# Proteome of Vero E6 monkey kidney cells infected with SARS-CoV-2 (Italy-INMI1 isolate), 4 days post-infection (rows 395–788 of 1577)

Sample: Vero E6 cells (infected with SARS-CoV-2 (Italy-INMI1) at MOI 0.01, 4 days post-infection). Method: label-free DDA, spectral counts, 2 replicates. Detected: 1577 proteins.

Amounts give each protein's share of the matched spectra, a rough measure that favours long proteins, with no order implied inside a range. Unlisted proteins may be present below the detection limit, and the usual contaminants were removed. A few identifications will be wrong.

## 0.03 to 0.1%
A0A0D9QXA1, ATP synthase subunit d, mitochondrial
A0A0D9REB3, Glutathione hydrolase
A0A0D9RG34, RRM domain-containing protein
A0A0D9RL86, 60S ribosomal protein L4
A0A0D9RUA5, L-lactate dehydrogenase
A0A0D9RWY2, AICAR transformylase
A0A0D9S9I8, 60S ribosomal protein L13
A0A0D9SA51, 10 kDa heat shock protein, mitochondrial
A0A0D9SA74, 60S ribosomal protein L12
A0A0D9SAG1, Ribosomal_L23eN domain-containing protein
A0A0D9SCH7, 60S ribosomal protein L13a
A0A0D9SE44, 40S ribosomal protein S26
ACADM, Medium-chain specific acyl-CoA dehydrogenase, mitochondrial
ACTR2, Actin related protein 2
ACTR3, Actin-like protein 3
ANXA6, Annexin
APRT, Adenine phosphoribosyltransferase
ARHGAP1, Rho GTPase activating protein 1
ASNS, Asparagine synthetase [glutamine-hydrolyzing]
ATP5F1C, ATP synthase subunit gamma
CARS1, Cysteinyl-tRNA synthetase
CFL2, Cofilin 2
CLIC1, Chloride intracellular channel protein
CLTA, Clathrin light chain
CTH, Cystathionine gamma-lyase
EHD4, Uncharacterized protein
EIF3B, Eukaryotic translation initiation factor 3 subunit B
EIF3C, Eukaryotic translation initiation factor 3 subunit C
EIF3F, Eukaryotic translation initiation factor 3 subunit F
EIF3I, Eukaryotic translation initiation factor 3 subunit I
ERP29, Endoplasmic reticulum resident protein 29
ESYT1, Uncharacterized protein
ETFB, Electron transfer flavoprotein subunit beta
GMPS, Glutamine amidotransferase
GOT1, Aspartate aminotransferase
HNRNPL, Uncharacterized protein
HPRT1, Hypoxanthine phosphoribosyltransferase 1
HSD17B4, Uncharacterized protein
KARS1, Lysine--tRNA ligase
KIF5B, Kinesin-like protein
KPNA2, Importin subunit alpha
MACROH2A1, Core histone macro-H2A
NMT1, Glycylpeptide N-tetradecanoyltransferase
NOP58, NOP58 ribonucleoprotein
NT5C2, 5'-nucleotidase, cytosolic II
PAK2, Non-specific serine/threonine protein kinase
PFAS, Formylglycinamide ribonucleotide amidotransferase
PLOD3, Procollagen-lysine 5-dioxygenase
PSMA4, Proteasome subunit alpha type
PSMB3, Proteasome subunit beta
PSMC3, Proteasome 26S subunit, ATPase 3
PSMD1, 26S proteasome non-ATPase regulatory subunit 1
PTK7, Uncharacterized protein
PUF60, 60 kDa poly(U)-binding-splicing factor
RAB2A, Uncharacterized protein
RAB7A, Uncharacterized protein
RBP1, Retinol binding protein 1
RPL27, 60S ribosomal protein L27
RPS15, 40S ribosomal protein S15
RPS6, 40S ribosomal protein S6
RRBP1, Rib_recp_KP_reg domain-containing protein
SF3B1, SF3b1 domain-containing protein
SHMT2, Serine hydroxymethyltransferase
SLC25A13, Solute carrier family 25 member 13
SMC2, Structural maintenance of chromosomes protein
SMC4, Structural maintenance of chromosomes protein
SRSF7, Serine and arginine rich splicing factor 7
STIP1, Stress induced phosphoprotein 1
STOML2, PHB domain-containing protein
TARS1, Threonyl-tRNA synthetase
TMED10, GOLD domain-containing protein
TMED9, GOLD domain-containing protein
TPT1, Tumor protein, translationally-controlled 1
TRA2B, RRM domain-containing protein
TSN, Component 3 of promoter of RISC
TUBA1B, Tubulin alpha chain
TXNDC5, Thioredoxin domain containing 5
TXNL1, Thioredoxin like 1
UGGT1, Uncharacterized protein
VAT1, PKS_ER domain-containing protein
VCAN, Uncharacterized protein
VPS35, Vacuolar protein sorting-associated protein 35
XPO1, Importin N-terminal domain-containing protein
YWHAB, 14_3_3 domain-containing protein

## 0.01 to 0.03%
A0A0D9QUP1, UBC core domain-containing protein
A0A0D9QWP9, 60S ribosomal protein L27a
A0A0D9QXF7, Proteasome subunit alpha type
A0A0D9QZK8, K Homology domain-containing protein
A0A0D9R7Z4, Heterogeneous nuclear ribonucleoprotein K
A0A0D9RAQ7, Coiled-coil-helix-coiled-coil-helix domain containing 3
A0A0D9RDK2, Protein kinase domain-containing protein
A0A0D9REE3, Aldedh domain-containing protein
A0A0D9RHW3, 60S ribosomal protein L17
A0A0D9RKP3, UBC core domain-containing protein
A0A0D9RN27, Aldo_ket_red domain-containing protein
A0A0D9RN36, 60S ribosomal protein L29
A0A0D9RN97, Aldo_ket_red domain-containing protein
A0A0D9RNM3, Reticulon
A0A0D9RNN8, Uncharacterized protein
A0A0D9RQK3, small monomeric GTPase
A0A0D9RVT5, DNA-(apurinic or apyrimidinic site) endonuclease
A0A0D9RXB8, K Homology domain-containing protein
A0A0D9RZ81, Creatine kinase
A0A0D9S1U7, Peptidyl-prolyl cis-trans isomerase D
A0A0D9S3W7, Ribosomal_L6e_N domain-containing protein
A0A0D9S574, Farnesyl pyrophosphate synthase
A0A0D9S5R0, Calpactin I light chain
A0A0D9S602, 60S ribosomal protein L28
A0A0D9S9G5, Protein kinase domain-containing protein
A0A0D9SA63, 60S ribosomal protein L35
A0A0D9SAV7, Ribosomal_L16 domain-containing protein
A0A0D9SAW4, Tubulin-specific chaperone A
A0A0D9SB97, 60S ribosomal protein L36
A0A0D9SBL4, S10_plectin domain-containing protein
A0A0D9SBM5, Small nuclear ribonucleoprotein E
A0A0D9SC15, Thioredoxin
A0A0D9SC26, 60S ribosomal protein L17
A0A0D9SCC3, AAA domain-containing protein
A0A0D9SCQ7, TAR DNA-binding protein 43
A0A0D9SCR9, 60S ribosomal protein L31
A0A0D9SD63, Protein-synthesizing GTPase
A0A0D9SDA4, RRM domain-containing protein
A0A0D9SDM5, 40S ribosomal protein S4
ABCB1, Uncharacterized protein
ABCF1, ATP binding cassette subfamily F member 1
ACBD3, Uncharacterized protein
ACO1, Citrate hydro-lyase
ACOT7, Isoform of A0A0D9S8S8, Uncharacterized protein
ACSL3, AMP-binding domain-containing protein
ACTR1A, Uncharacterized protein
AIMP1, Aminoacyl tRNA synthetase complex interacting multifunctional protein 1
AIMP2, Aminoacyl tRNA synthase complex-interacting multifunctional protein 2
AK2, Adenylate kinase 2, mitochondrial
AKR7L, Aldo_ket_red domain-containing protein
ALDH18A1, Aldehyde dehydrogenase 18 family member A1
ALDH2, Aldedh domain-containing protein
ALYREF, RRM domain-containing protein
AP2B1, AP complex subunit beta
API5, Uncharacterized protein
APOA1BP, NAD(P)H-hydrate epimerase
APOE, Apolipoprotein E
ARCN1, Coatomer subunit delta
ARF1, Uncharacterized protein
ARF3, ADP-ribosylation factor
ARHGDIA, Rho GDP dissociation inhibitor alpha
ARPC2, Arp2/3 complex 34 kDa subunit
ARPC4, Actin-related protein 2/3 complex subunit 4
ASNA1, Guided entry of tail-anchored proteins factor 3, ATPase
ATP1A1, Sodium/potassium-transporting ATPase subunit alpha
ATP2A2, Calcium-transporting ATPase
ATP5F1D, ATP synthase F1 subunit delta
ATP5MD, ATP synthase membrane subunit k
ATP5PB, ATP synthase F(0) complex subunit B1, mitochondrial
ATP5PF, ATP synthase-coupling factor 6, mitochondrial
BDH2, 3-hydroxybutyrate dehydrogenase 2
BLVRA, Biliverdin reductase A
BLVRB, NAD(P)-bd_dom domain-containing protein
BSG, Basigin
BUB3, WD_REPEATS_REGION domain-containing protein
BZW1, W2 domain-containing protein
CACYBP, Calcyclin-binding protein
CAPG, Macrophage-capping protein
CAPN1, Calcium-activated neutral proteinase 1
CAPRIN1, Cell cycle associated protein 1
CAPZA1, F-actin-capping protein subunit alpha
CAPZA2, F-actin-capping protein subunit alpha
CAST, Calpain inhibitor
CBR3, Uncharacterized protein
CD9, Tetraspanin
CDH6, Uncharacterized protein
CDK6, Protein kinase domain-containing protein
CHMP4B, Uncharacterized protein
Chsa-A, MHC class IA antigen
CLUH, Clustered mitochondria protein homolog
CMPK1, UMP-CMP kinase
CNDP2, M20_dimer domain-containing protein
CNP, 2',3'-cyclic-nucleotide 3'-phosphodiesterase
COII, Cytochrome c oxidase subunit 2
COLGALT1, Uncharacterized protein
COPE, Coatomer subunit epsilon
COPS4, COP9 signalosome complex subunit 4
CORO1B, Coronin
CRK, Uncharacterized protein
CRYZ, PKS_ER domain-containing protein
CSPG4, Uncharacterized protein
CTNNA1, Uncharacterized protein
CTNNB1, Uncharacterized protein
CTSL, Uncharacterized protein
CTTN, SH3 domain-containing protein
CUTA, Uncharacterized protein
CYC1, Uncharacterized protein
CYFIP1, Cytoplasmic FMR1-interacting protein
DBNL, Uncharacterized protein
DCPS, m7GpppX diphosphatase
DCTN1, Dynactin subunit 1
DCXR, Uncharacterized protein
DDX17, RNA helicase
DDX19A, RNA helicase
DDX39A, RNA helicase
DDX6, RNA helicase
DHFR, Dihydrofolate reductase
DNAJB11, J domain-containing protein
DNM1L, Dynamin-1-like protein
DPP3, Dipeptidyl peptidase 3
DPYSL2, Dihydropyrimidinase-related protein 2
DRG1, Uncharacterized protein
DSTN, Actin-depolymerizing factor
DUSP3, Dual specificity protein phosphatase
ECHS1, Enoyl-CoA hydratase, short chain 1
ECPAS, Uncharacterized protein
EEF1A2, Elongation factor 1-alpha
EIF3D, Eukaryotic translation initiation factor 3 subunit D
EIF3E, Eukaryotic translation initiation factor 3 subunit E
EIF3L, Eukaryotic translation initiation factor 3 subunit L
EIF4G1, Eukaryotic translation initiation factor 4 gamma 1
EIF5, Eukaryotic translation initiation factor 5
EIF5B, Eukaryotic translation initiation factor 5B
EMC1, ER membrane protein complex subunit 1
ENO3, 2-phospho-D-glycerate hydro-lyase
EPHX1, Epoxide hydrolase
ERLIN2, ER lipid raft associated 2
FARSB, Phenylalanyl-tRNA synthetase beta subunit
FBL, Uncharacterized protein
FKBP2, Peptidylprolyl isomerase
FLOT1, Flotillin
FLOT2, Flotillin
FXR1, FMR1 autosomal homolog 1
GARS1, Diadenosine tetraphosphate synthetase
GFM1, Elongation factor G, mitochondrial
GLO1, Lactoylglutathione lyase
GLS, Glutaminase
GNAI2, Uncharacterized protein
GOLIM4, Uncharacterized protein
GPC4, Uncharacterized protein
GSPT1, Tr-type G domain-containing protein
GSR, Glutathione-disulfide reductase
GSTK1, Glutathione S-transferase kappa
GTF2I, General transcription factor IIi
H1-3, H15 domain-containing protein
HADHB, Uncharacterized protein
HARS1, Histidine--tRNA ligase, cytoplasmic
HK2, Hexokinase
HMGB2, Uncharacterized protein
HNRNPH3, Uncharacterized protein
HNRNPUL2, Heterogeneous nuclear ribonucleoprotein U-like protein 2
IDE, Insulin degrading enzyme
IDH1, Isocitrate dehydrogenase
IDH2, Isocitrate dehydrogenase
IDI1, Isopentenyl-diphosphate Delta-isomerase
IPO7, Importin N-terminal domain-containing protein
LDLR, Low density lipoprotein receptor
LGALS1, Galectin
LGALS3, Galectin
LRRC47, B3_4 domain-containing protein
LRRC59, Uncharacterized protein
LSS, Terpene cyclase/mutase family member
LTA4H, Leukotriene A(4) hydrolase
MACF1, Microtubule actin crosslinking factor 1
MARCKS, Uncharacterized protein
MAT2A, S-adenosylmethionine synthase
MATR3, Matrin-3
MLEC, Malectin domain-containing protein
MOV10, RNA helicase
MRPL15, 39S ribosomal protein L15, mitochondrial
MRPL28, 39S ribosomal protein L28, mitochondrial
MTPN, ANK_REP_REGION domain-containing protein
MVP, Major vault protein
MYH14, Myosin heavy chain 14
MYO1B, Uncharacterized protein
MYO1C, Myosin IC
MYOF, Myoferlin
NAA15, Uncharacterized protein
NAPRT, Nicotinate phosphoribosyltransferase
NARS1, Asparagine--tRNA ligase
NCAPG, Non-SMC condensin I complex subunit G
NCLN, Nicalin
NDUFS3, Complex I-30kD
NME1, Nucleoside diphosphate kinase
NSF, Vesicle-fusing ATPase
NUCB1, Nucleobindin 1
NUDC, Nuclear distribution protein C homolog
NUP205, Nucleoporin 205
OAT, Ornithine--oxo-acid aminotransferase
OGDH, Transket_pyr domain-containing protein
OLA1, Obg like ATPase 1
OTUB1, Ubiquitin thioesterase
PAFAH1B2, SGNH_hydro domain-containing protein
PAFAH1B3, SGNH_hydro domain-containing protein
PARK7, Maillard deglycase
PARP1, Poly(ADP-ribose) polymerase 1
PCBD1, 4a-hydroxytetrahydrobiopterin dehydratase
PCYOX1, Prenylcys_lyase domain-containing protein
PDCD6, Programmed cell death 6
PDHB, Pyruvate dehydrogenase E1 component subunit beta
PFKL, ATP-dependent 6-phosphofructokinase
PFKM, ATP-dependent 6-phosphofructokinase
PGLS, 6-phosphogluconolactonase
PGM1, Uncharacterized protein
PGRMC1, Cytochrome b5 heme-binding domain-containing protein
PHLDB1, Pleckstrin homology like domain family B member 1
PITRM1, Pitrilysin metalloproteinase 1
PNP, Purine nucleoside phosphorylase
POGLUT2, CAP10 domain-containing protein
POR, NADPH--cytochrome P450 reductase
PPL, SH3 domain-containing protein
PPP1CA, Serine/threonine-protein phosphatase
PPP2R2A, Serine/threonine-protein phosphatase 2A 55 kDa regulatory subunit B
PRDX4, Thioredoxin domain-containing protein
PRPF19, Pre-mRNA-processing factor 19
PRPF40A, Uncharacterized protein
PRPS2, Ribose-phosphate diphosphokinase
PSMA3, Proteasome subunit alpha type
PSMB1, Proteasome subunit beta
PSMB2, Proteasome subunit beta
PSMB6, Proteasome subunit beta
PSMD13, 26S proteasome non-ATPase regulatory subunit 13
PSMD14, 26S proteasome regulatory subunit RPN11
PSMD6, 26S proteasome non-ATPase regulatory subunit 6
PSMD7, MPN domain-containing protein
PSMD8, 26S proteasome non-ATPase regulatory subunit 8
PSME3, Uncharacterized protein
PSPH, Phosphoserine phosphatase
PTGR1, 15-oxoprostaglandin 13-reductase
RAB14, Ras-related protein Rab-14
RAB1B, Uncharacterized protein
RAB6A, Uncharacterized protein
RAC1, Uncharacterized protein
RAD23B, UV excision repair protein RAD23
RBM8A, RNA-binding protein 8A
RCN1, Reticulocalbin 1
RHOA, Uncharacterized protein
RPS11, 40S ribosomal protein S11
RPS24, 40S ribosomal protein S24
RRAS2, Uncharacterized protein
RRM1, Ribonucleoside-diphosphate reductase
RTCB, RNA-splicing ligase RtcB homolog
SAR1A, Uncharacterized protein
SEC23A, Protein transport protein SEC23
SEC31A, WD_REPEATS_REGION domain-containing protein
SEPTIN7, Septin-7
SEPTIN9, Septin 9
SERPINB9, Serpin family B member 9
SF3B2, SAP domain-containing protein
SLC25A11, Uncharacterized protein
SLC25A12, Uncharacterized protein
SLC9A3R1, Na(+)/H(+) exchange regulatory cofactor NHE-RF
SMC3, Structural maintenance of chromosomes protein
SNRNP70, U1 small nuclear ribonucleoprotein 70 kDa
SNRPB, Small nuclear ribonucleoprotein-associated protein
SNRPD1, Small nuclear ribonucleoprotein Sm D1
SNRPD3, Small nuclear ribonucleoprotein Sm D3
SOD2, Superoxide dismutase
SPR, Sepiapterin reductase
SPTLC1, Aminotran_1_2 domain-containing protein
SQOR, Pyr_redox_2 domain-containing protein
SRPRB, Signal recognition particle receptor subunit beta
SRSF1, Serine/arginine-rich splicing factor 1
SRSF2, Serine/arginine-rich splicing factor 2
SRSF3, Serine and arginine rich splicing factor 3
SSR4, Signal sequence receptor subunit delta
SSRP1, FACT complex subunit SSRP1
STRAP, WD_REPEATS_REGION domain-containing protein
STT3A, Dolichyl-diphosphooligosaccharide--protein glycotransferase
STT3B, Dolichyl-diphosphooligosaccharide--protein glycotransferase
SUCLG2, Succinate--CoA ligase
SUPT16H, FACT complex subunit
SYNE2, Uncharacterized protein
TAGLN, Transgelin
TJP1, Tight junction protein 1
TMEM189-UBE2V1, TMEM189-UBE2V1 readthrough, TMEM189-UBE2V1 readthrough
TMPO, Thymopoietin
TNPO1, Importin N-terminal domain-containing protein
TOMM22, Mitochondrial import receptor subunit TOM22 homolog
TOMM40, Uncharacterized protein
TOP1, DNA topoisomerase I
TTLL12, Uncharacterized protein
TUBB4A, Tubulin beta chain
TXNRD1, Thioredoxin-disulfide reductase
TYMS, Thymidylate synthase
UAP1, Uncharacterized protein
UBE2K, E2 ubiquitin-conjugating enzyme
UBR4, UBR-type domain-containing protein
UNC45A, UNC45-central domain-containing protein
UPF1, Uncharacterized protein
UQCRFS1, Cytochrome b-c1 complex subunit Rieske, mitochondrial
UQCRQ, Complex III subunit 8
USO1, General vesicular transport factor p115
USP5, Ubiquitin carboxyl-terminal hydrolase
VDAC2, Outer mitochondrial membrane protein porin 2
VDAC3, Voltage-dependent anion-selective channel protein 3
VPS26A, Uncharacterized protein
WFS1, Uncharacterized protein
YWHAH, 14_3_3 domain-containing protein
YWHAQ, Tyrosine 3-monooxygenase/tryptophan 5-monooxygenase activation protein theta